Title: Rattus norvegicus Isg20 (Interferon stimulated exonuclease gene 20)

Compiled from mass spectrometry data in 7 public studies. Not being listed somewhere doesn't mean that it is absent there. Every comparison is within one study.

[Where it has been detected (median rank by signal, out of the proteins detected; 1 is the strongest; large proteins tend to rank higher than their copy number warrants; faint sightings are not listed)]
- INS-1E cells  #1900 of 6300 (2 studies, 1600 to 2200)
- prostate  #1600 of 3900 (1 study)
- thymus  #2000 of 3800 (1 study)
- INS-1 cells  #2400 of 4600 (1 study)
- cultured neuronal cells  #3800 of 6300 (1 study)

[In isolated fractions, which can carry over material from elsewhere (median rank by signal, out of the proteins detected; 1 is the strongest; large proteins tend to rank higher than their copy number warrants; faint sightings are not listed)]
- INS-1E cells, cytoplasm  #1300 of 6800 (1 study)

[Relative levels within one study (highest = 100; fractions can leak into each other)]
- fractions of INS-1E cells: cytoplasm 100, whole 48, membranes 16, nucleus 11

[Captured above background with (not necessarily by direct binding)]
- Tent5a wild-type pull-down vs uninduced control pull-down, in anti-HA pull-downs from rat INS-1E cells: quantified only in Tent5a WT (n=4)

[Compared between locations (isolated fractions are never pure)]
- cytoplasm vs total lysate, in Rattus norvegicus INS-1E cells: 1.6× higher (n=3)
- membrane fraction vs total lysate, in Rattus norvegicus INS-1E cells: 3.6× lower (n=3)
- nucleus vs total lysate, in Rattus norvegicus INS-1E cells: 4.6× lower (n=3)